Title: Out at first protein homolog (Oaf), Mus musculus

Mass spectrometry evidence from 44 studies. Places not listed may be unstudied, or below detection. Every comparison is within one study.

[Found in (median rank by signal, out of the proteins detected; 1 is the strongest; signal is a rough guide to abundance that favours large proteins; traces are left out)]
• amniotic fluid | rank 93 of 530 (1 study)
• urine | rank 340 of 1300 (2 studies, 110 to 570)
• blood serum | rank 360 of 840 (3 studies, 260 to 400)
• cerebrospinal fluid | rank 490 of 1500 (6 studies, 380 to 570)
• ascites | rank 500 of 1500 (2 studies, 410 to 590)
• blood plasma | rank 500 of 1000 (6 studies, 260 to 990)
• blood myeloid cells | rank 1900 of 6000 (1 study)
• liver | rank 3500 of 5200 (4 studies, 1900 to 5700)
• pancreatic islets | rank 4300 of 7200 (2 studies, 3200 to 5400)
• kidney | rank 4400 of 6800 (1 study)
• sciatic nerve | rank 4700 of 7200 (2 studies, 4500 to 5000)
• posterior presomitic mesoderm | rank 5400 of 7800 (1 study)

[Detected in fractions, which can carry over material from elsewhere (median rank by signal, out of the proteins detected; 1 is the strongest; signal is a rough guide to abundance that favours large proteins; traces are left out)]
• reprogrammed hepatocytes, culture medium | rank 120 of 1700 (1 study)
• 9091 pancreatic cancer cells, culture medium | rank 180 of 2700 (1 study)
• 8661 pancreatic cancer cells, culture medium | rank 250 of 2600 (1 study)
• brain endothelial cells, culture medium | rank 230 of 2000 (1 study)
• astrocytes, culture medium | rank 450 of 3400 (1 study)
• 3T3-J2 fibroblasts, culture medium | rank 310 of 1100 (1 study)
• blood plasma, extracellular vesicles | rank 400 of 1500 (1 study)
• pancreatic cancer cells, culture medium | rank 830 of 2800 (1 study)

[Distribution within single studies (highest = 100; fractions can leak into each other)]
• fractions of 4T1 cells: 2800 g pellet 100, small extracellular vesicles 94, motile vesicles 47, large extracellular vesicles 32, down to blebbisomes 25

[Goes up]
• conditioned medium of lethally irradiated mouse 3T3-J2 fibroblast feeder cells; low-quality vs standard-quality feeder layer, medium at 6 h: 1.8x (n=3)
• conditioned medium of lethally irradiated mouse 3T3-J2 fibroblast feeder cells; low-quality vs standard-quality feeder layer, medium at 16 h: 2.4x (n=3)
• serum of mice; H. pylori gavage (4 weeks) vs water gavage: 18x (n=6)
• conditioned serum-free medium of differentiated C2C12 myotubes; insulin (10 nM, 6 h) vs untreated: 2.7x (n=5)
• conditioned Opti-MEM medium (secretome) of doxycycline-induced Cas9 mouse embryonic fibroblasts; Dmxl1 and Dmxl2 double knockout vs control sgRNA: 8.9x (n=5)
• 24 h urine collections from adult LRP2(fl/fl);apoE-Cre mice; proximal tubule megalin deletion vs Cre-negative control, before cardiac arrest and CPR: 16x (n=2)

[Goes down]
• secreted proteins in concentrated culture supernatant of mouse 9091 pancreatic cancer cells; trametinib plus nintedanib (3 days) vs untreated: 3.7x (n=3)
• secreted proteins in concentrated culture supernatant of mouse 9091 pancreatic cancer cells; trametinib plus nintedanib (7 days) vs untreated: 4x (n=3)
• amniotic fluid of mouse fetuses; day 15 vs day 13: 2.2x (n=3)
• medium conditioned for 24 h by gonadal white adipose tissue adipocytes from high-fat-diet-fed mice; medium from Atg7 knockout adipocytes vs medium from wild type adipocytes, both on high-fat diet: 4.3x (n=4)
• intestinal epithelial cells isolated from the colon of mice; wild-type Citrobacter rodentium infection vs uninfected: 1.6x (n=2)
• pancreatic islets of female mice; beta-cell Vps41 knockout vs floxed control: 1.9x (n=3)

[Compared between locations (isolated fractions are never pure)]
• extracellular vesicles from mouse 4T1 breast cancer cells; MoVes vs small EVs: 1.7x lower (n=3)